## Caenorhabditis elegans CELE_Y53G8AR.8 – ATP synthase subunit s-like protein

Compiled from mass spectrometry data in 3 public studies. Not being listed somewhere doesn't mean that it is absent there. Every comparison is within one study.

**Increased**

ncl-1 RNAi vs control RNAi at adult day 12, in whole adult Caenorhabditis elegans worms fed E. coli HT115: 2.1× (n=5)

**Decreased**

day 6 vs day 0, wild type, in insoluble protein aggregates from Caenorhabditis elegans: 1.7× (n=3)
day 5 vs day 1 of adulthood, wild type, in whole adult C. elegans worms: 2.2× (n=4)
day 15 vs day 1 of adulthood, wild type, in whole adult C. elegans worms: 3.3× (n=4)